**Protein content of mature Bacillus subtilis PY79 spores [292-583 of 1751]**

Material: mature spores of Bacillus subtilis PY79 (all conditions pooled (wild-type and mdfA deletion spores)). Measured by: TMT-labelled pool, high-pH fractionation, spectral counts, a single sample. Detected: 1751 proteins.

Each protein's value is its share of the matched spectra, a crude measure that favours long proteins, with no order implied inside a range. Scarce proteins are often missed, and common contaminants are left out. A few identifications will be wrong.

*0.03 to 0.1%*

| gene | name |
| --- | --- |
| A0A063XGA7 | (Fe-S)-binding protein |
| A0A0C3KFM6 | dITP/XTP pyrophosphatase |
| A0A8I2B8E3 | assimilatory sulfite reductase (NADPH) |
| A3FMH1 | 2,3-dihydro-2,3-dihydroxybenzoate dehydrogenase |
| accB | Acetyl-CoA carboxylase biotin carboxyl carrier protein |
| accD | Acetyl-coenzyme A carboxylase carboxyl transferase subunit beta |
| acoA | Acetoin:2,6-dichlorophenolindophenol oxidoreductase subunit alpha |
| acoC | Acetoin dehydrogenase complex dihydrolipoyllysine-residue acetyltransferase |
| acpP | Acyl carrier protein |
| adkA | Adenylate kinase |
| ahpA | Biofilm-specific peroxidase AhpA |
| akr1 | Aldo-keto reductase |
| ald | Alanine dehydrogenase |
| amiE | N-acetylmuramoyl-L-alanine amidase |
| ampS | Aminopeptidase |
| apt | Adenine phosphoribosyltransferase |
| aroA | 3-phosphoshikimate 1-carboxyvinyltransferase |
| aroB | 3-dehydroquinate synthase |
| artR | Arginine ABC transporter ATP-binding protein ArtR |
| aspA | Aspartate ammonia-lyase |
| atpF | ATP synthase subunit b |
| B4122_0274 | Squalene--hopene cyclase |
| B4122_0297 | Nitroreductase family protein |
| B4122_0375 | Sporulation-control |
| B4122_0426 | Carbon-nitrogen hydrolase |
| B4122_0427 | Adenosylmethionine-8-amino-7-oxononanoate aminotransferase |
| B4122_0533 | YhfM-like domain-containing protein |
| B4122_0681 | Oligopeptide ABC transporter, ATP-binding protein |
| B4122_1072 | Aldo/keto reductase |
| B4122_1139 | Cytochrome P450 152A1 |
| B4122_1248 | acetate--CoA ligase |
| B4122_1257 | Ral stress protein |
| B4122_1258 | General stress protein |
| B4122_1320 | Serine protease DegP/HtrA do-like protein |
| B4122_1347 | Spore coat protein |
| B4122_1592 | 6-phosphogluconolactonase |
| B4122_1730 | DUF3231 family protein |
| B4122_1746 | Glyoxylate reductase / Glyoxylate reductase / Hydroxypyruvate reductase |
| B4122_1788 | DUF4097 domain-containing protein |
| B4122_1882 | NAD(FAD)-utilizing dehydrogenase |
| B4122_1965 | Glycosyltransferase family 4 protein |
| B4122_2216 | Peptidyl-prolyl cis-trans isomerase |
| B4122_2473 | 6-phosphogluconate dehydrogenase decarboxylating |
| B4122_2618 | 8-amino-7-ketopelargonate synthase |
| B4122_2641 | Aspartokinase |
| B4122_2814 | 23-butanediol dehydrogenase R-alcohol forming (R)-and (S)-acetoin-specific |
| B4122_2849 | adenine deaminase |
| B4122_2958 | Metallo-beta-lactamase family protein |
| B4122_2973 | Alpha,alpha-phosphotrehalase |
| B4122_3132 | 3-oxoacyl-(Acyl-carrier protein) reductase |
| B4122_3238 | Threonine synthase |
| B4122_3516 | Aspartokinase |
| B4122_3523 | Electron transfer flavoprotein alpha subunit |
| B4122_3524 | Electron transfer flavoprotein subunit beta |
| B4122_3525 | Enoyl-CoA hydratase |
| B4122_3530 | DNA-directed DNA polymerase |
| B4122_3587 | Citrate synthase |
| B4122_3672 | Sporulation cortex protein coxA |
| B4122_3977 | cysteine desulfurase |
| B4122_3986 | Glutamine ABC transporter periplasmic glutamine-binding protein |
| B4122_4298 | Glyceraldehyde-3-phosphate ketol-isomerase |
| B4122_4422 | Branched-chain-amino-acid aminotransferase |
| B4122_4518 | Deoxyribonuclease YcfH |
| B4122_4592 | LysM domain-containing protein |
| B4122_4953 | Class I SAM-dependent rRNA methyltransferase |
| bcp | thioredoxin-dependent peroxiredoxin |
| bdbD | Disulfide bond formation protein BdbD |
| bdhK | Iron-containing alcohol dehydrogenase |
| bfmBAA | 2-oxoisovalerate dehydrogenase subunit alpha |
| bfmBAB | 3-methyl-2-oxobutanoate dehydrogenase subunit beta |
| bfmBB | Dihydrolipoamide acetyltransferase component of pyruvate dehydrogenase complex |
| bioA | Adenosylmethionine-8-amino-7-oxononanoate aminotransferase |
| bpsA | Type III polyketide synthase BpsA |
| brxA | Bacilliredoxin BrxA |
| bshC | Putative cysteine ligase BshC |
| buk | Probable butyrate kinase |
| carB | Carbamoyl phosphate synthase large chain |
| cinA | Putative competence-damage inducible protein |
| cmk | Cytidylate kinase |
| cotU | Spore coat protein |
| cpdG | YjcG family protein |
| csgA | Sigma-G-dependent sporulation-specific acid-soluble spore protein CsgA |
| cysI | Sulfite reductase |
| dapA | 4-hydroxy-tetrahydrodipicolinate synthase |
| dapB | 4-hydroxy-tetrahydrodipicolinate reductase |
| dapD | 2,3,4,5-tetrahydropyridine-2,6-dicarboxylate N-acetyltransferase |
| dapX | Aminotransferase |
| dat | D-alanine aminotransferase |
| dbpA | ATP-dependent RNA helicase DbpA |
| ddl | D-alanine--D-alanine ligase |
| def | Peptide deformylase |
| deoC | Deoxyribose-phosphate aldolase |
| dhbF | Non-ribosomal peptide synthetase DhbF |
| divIVA | Cell division initiation protein DivIVA |
| dnaJ | Chaperone protein DnaJ |
| dppA | D-alanyl-aminopeptidase |
| dps | Dps family protein |
| dxr | 1-deoxy-D-xylulose 5-phosphate reductoisomerase |
| efp | Elongation factor P |
| era | GTPase Era |
| estA | Carboxylesterase |
| fabL | Enoyl-[acyl-carrier-protein] reductase FabL |
| fbp | Fructose-1,6-bisphosphatase class 3 |
| fmt | Methionyl-tRNA formyltransferase |
| folE | GTP cyclohydrolase 1 |
| frr | Ribosome-recycling factor |
| ftsY | Signal recognition particle receptor FtsY |
| galE | UDP-glucose 4-epimerase |
| gcvPB | Probable glycine dehydrogenase (decarboxylating) subunit 2 |
| gcvT | Aminomethyltransferase |
| gerD | Lipoprotein |
| glmS | Glutamine--fructose-6-phosphate aminotransferase [isomerizing] |
| glpX | Fructose-1,6-bisphosphatase |
| grpE | Protein GrpE |
| hemB | Delta-aminolevulinic acid dehydratase |
| hemC | Porphobilinogen deaminase |
| hemH | Ferrochelatase |
| hemQ | Coproheme decarboxylase |
| hemY | Protoporphyrinogen oxidase |
| hflX | GTPase HflX |
| hinT | HIT family protein |
| hisIE | Histidine biosynthesis bifunctional protein HisIE |
| hmp | Flavohemoprotein |
| hpf | Ribosome hibernation promoting factor |
| hpt | Hypoxanthine phosphoribosyltransferase |
| hslO | 33 kDa chaperonin |
| ilvD | Dihydroxy-acid dehydratase |
| infC | Translation initiation factor IF-3 |
| iolA | Malonate-semialdehyde dehydrogenase |
| iolD | 3D-(3,5/4)-trihydroxycyclohexane-1,2-dione hydrolase |
| iolW | Scyllo-inositol 2-dehydrogenase |
| ispG | 4-hydroxy-3-methylbut-2-en-1-yl diphosphate synthase (flavodoxin) |
| J5227_01200 | YqfQ family protein |
| J5227_04845 | Iron-hydroxamate ABC transporter substrate-binding protein |
| J5227_06295 | Amidase domain-containing protein |
| J5227_12160 | isochorismatase |
| J5227_12915 | DAK2 domain-containing protein |
| J5227_13485 | Hydrolase |
| J5227_16360 | NADP-dependent oxidoreductase |
| J5227_16370 | DEAD/DEAH box helicase |
| J5227_16405 | S1 RNA-binding domain-containing protein |
| lepA | Translation elongation factor 4 |
| leuB | 3-isopropylmalate dehydrogenase |
| licH | 6-phospho-beta-glucosidase |
| ligV | Non-homologous end joining protein Ku |
| lutB | Lactate utilization protein B |
| lysA | Diaminopimelate decarboxylase |
| mazG | Nucleoside triphosphate pyrophosphohydrolase |
| mbl | Cell shape-determining protein MreB |
| melA | Alpha-galactosidase MelA |
| menB | 1,4-dihydroxy-2-naphthoyl-CoA synthase |
| minD | Septum site-determining protein MinD |
| mnmA | tRNA-specific 2-thiouridylase MnmA |
| mpr | Serine protease |
| mtnN | 5'-methylthioadenosine/S-adenosylhomocysteine nucleosidase |
| murAB | UDP-N-acetylglucosamine 1-carboxyvinyltransferase |
| murB | UDP-N-acetylenolpyruvoylglucosamine reductase |
| murC | UDP-N-acetylmuramate--L-alanine ligase |
| murD | UDP-N-acetylmuramoylalanine--D-glutamate ligase |
| murE | UDP-N-acetylmuramoyl-L-alanyl-D-glutamate--2,6-diaminopimelate ligase |
| murG | UDP-N-acetylglucosamine--N-acetylmuramyl-(pentapeptide) pyrophosphoryl-undecaprenol N-acetylglucosamine transferase |
| mutS2 | Endonuclease MutS2 |
| ndh | NAD(P)/FAD-dependent oxidoreductase |
| ndk | Nucleoside-diphosphate kinase |
| nrnA | 3,5-bisphosphate nucleotidase |
| nrnB | Oligoribonuclease NrnB |
| nusG | Transcription termination/antitermination protein NusG |
| O06742 | YitG |
| ohrB | Organic hydroperoxide resistance protein |
| oppA | Peptide ABC transporter substrate-binding protein |
| opuAC | Glycine betaine ABC transporter glycine betaine-binding lipoprotein |
| P5633_08665 | Uncharacterized protein |
| P5633_16960 | YkzE |
| P5658_21610 | Uncharacterized protein |
| panB | 3-methyl-2-oxobutanoate hydroxymethyltransferase |
| papA | Aminopeptidase PapA |
| parC | DNA topoisomerase 4 subunit A |
| parE | DNA topoisomerase 4 subunit B |
| pbpC | serine-type D-Ala-D-Ala carboxypeptidase |
| pbpF | Penicillin-binding protein 2C |
| pckA | Phosphoenolpyruvate carboxykinase (ATP) |
| pdxK | Bifunctional hydroxymethylpyrimidine kinase/phosphomethylpyrimidine kinase |
| pdxT | Pyridoxal 5'-phosphate synthase subunit PdxT |
| pepV | Dipeptidase PepV |
| pfkA | 6-phosphofructokinase |
| pfkB | 1-phosphofructokinase |
| plsX | Phosphate acyltransferase |
| pncB | Nicotinate phosphoribosyltransferase |
| prfB | Peptide chain release factor 2 |
| prkC | Serine/threonine-protein kinase PrkC |
| prtG | Sporulation-specific protease PrtG |
| ptsH | Phosphocarrier protein HPr |
| pyrH | Uridylate kinase |
| pyrR | Bifunctional pyrimidine operon transcriptional regulator/uracil phosphoribosyltransferase |
| qoxB | Cytochrome aa3 quinol oxidase subunit I |
| queA | S-adenosylmethionine:tRNA ribosyltransferase-isomerase |
| rapZ | P-loop-containing kinase |
| rbsA | Ribose ABC transporter ATP-binding protein RbsA |
| relA | GTP pyrophosphokinase |
| resD | DNA-binding response regulator ResD |
| ribBA | Riboflavin biosynthesis protein RibBA |
| ribZ | Phosphoglycolate phosphatase |
| rimP | Ribosome maturation factor RimP |
| rluB | Pseudouridine synthase |
| rny | Ribonuclease Y |
| rodZ | Cell shape determination protein RodZ |
| rplI | Large ribosomal subunit protein bL9 |
| rplJ | Large ribosomal subunit protein uL10 |
| rplN | Large ribosomal subunit protein uL14 |
| rplQ | Large ribosomal subunit protein bL17 |
| rplV | Large ribosomal subunit protein uL22 |
| rplX | Large ribosomal subunit protein uL24 |
| rplY | Large ribosomal subunit protein bL25 |
| rpmA | Large ribosomal subunit protein bL27 |
| rpmD | Large ribosomal subunit protein uL30 |
| rpmI | Large ribosomal subunit protein bL35 |
| rpoE | Probable DNA-directed RNA polymerase subunit delta |
| rpsI | Small ribosomal subunit protein uS9 |
| rpsJ | Small ribosomal subunit protein uS10 |
| rpsK | Small ribosomal subunit protein uS11 |
| rpsP | Small ribosomal subunit protein bS16 |
| rpsQ | Small ribosomal subunit protein uS17 |
| rpsS | Small ribosomal subunit protein uS19 |
| rqcH | Rqc2 homolog RqcH |
| rseP | Zinc metalloprotease |
| rsmA | Ribosomal RNA small subunit methyltransferase A |
| rsmB | 16S rRNA (cytosine(967)-C(5))-methyltransferase |
| rsmH | Ribosomal RNA small subunit methyltransferase H |
| salA | Iron-sulfur cluster carrier protein |
| SC09_Contig17orf00502 | FAD-binding PCMH-type domain-containing protein |
| SC09_Contig17orf00593 | UPF0173 metal-dependent hydrolase SC09_Contig17orf00593 |
| SC09_Contig19orf00179 | Aminotransferase |
| SC09_Contig24orf00610 | Dihydrolipoyl dehydrogenase |
| SC09_Contig25orf00114 | Acetoin dehydrogenase E1 component TPP-dependent beta subunit |
| SC09_Contig25orf00123 | RNA methyltransferase |
| SC09_Contig25orf00337 | ATP-dependent DNA helicase |
| SC09_Contig28orf00346 | serine-type D-Ala-D-Ala carboxypeptidase |
| SC09_Contig28orf00369 | Toxic anion resistance protein |
| SC09_contig4orf00047 | Divalent ion export protein |
| SC09_contig4orf00343 | Enoyl-CoA hydratase / 3-hydroxyacyl-CoA dehydrogenase |
| SC09_contig4orf00842 | Nitroreductase |
| SC09_contig4orf01144 | Glutamate dehydrogenase |
| sdhB | succinate dehydrogenase |
| secDF | Multifunctional fusion protein |
| serC | Phosphoserine aminotransferase |
| speB | Agmatinase |
| spoVAEA | Stage V sporulation protein SpoVABEA |
| spoVAF | Spore germination protein SpoVAF |
| ssbA | Single-stranded DNA-binding protein |
| sspH | Small acid-soluble spore protein H |
| sucD | Succinate--CoA ligase |
| suhB | inositol-phosphate phosphatase |
| tagE | Poly(Glycerol-phosphate) alpha-glucosyltransferase |
| tgt | Queuine tRNA-ribosyltransferase |
| tlp | Small acid-soluble spore protein Tlp |
| trmFO | Methylenetetrahydrofolate--tRNA-(uracil-5-)-methyltransferase TrmFO |
| trpS | Tryptophan--tRNA ligase |
| upp | Uracil phosphoribosyltransferase |
| ycnE | Antibiotic biosynthesis monooxygenase |
| ydaB | Class I adenylate-forming enzyme family protein |
| yerp | YerP |
| yetF | DUF421 domain-containing protein |
| yfhC | Nitroreductase family protein |
| yfhD | YfhD family protein |
| yfmC | Fe(3+)-citrate ABC transporter substrate-binding protein YfmC |
| yfmT | Benzaldehyde dehydrogenase |
| yhfI | MBL fold metallo-hydrolase |
| yhfP | Acryloyl-CoA reductase |
| yjbC | GNAT family N-acetyltransferase |
| yjbP | Bis(5'-nucleosyl)-tetraphosphatase PrpE [asymmetrical] |
| ykfB | L-Ala-D/L-Glu epimerase |
| ykuS | UPF0180 protein B4122_4640 |
| ylqF | Ribosome biogenesis GTPase A |
| ymfJ | DUF3243 domain-containing protein |
| yoxA | GalM |
| yoxD | 3-ketoacyl-ACP reductase |
| yqeH | Ribosome biogenesis GTPase YqeH |
| yqfD | Sporulation protein YqfD |
| yqfO | GTP cyclohydrolase 1 type 2 homolog |
| yqhO | Patatin-like phospholipase family protein |
| yqiS | Phosphate butyryltransferase |
| ytcJ | Amidohydrolase |
| ytpQ | UPF0354 protein J5227_03530 |
| ytpR | DUF4479 domain-containing protein |
| ytzC | YtzC family protein |
| yurQ | Endo/excinuclease amino terminal domain protein |
| yusN | Spore coat F-containing protein |
| yuzL | YuzL family protein |
| yvaG | Oxidoreductase |
| yvrE | SMP-30/gluconolactonase/LRE family protein |
| ywtE | 5-amino-6-(5-phospho-D-ribitylamino)uracil phosphatase YwtE |
| yyaL | Thioredoxin domain-containing protein |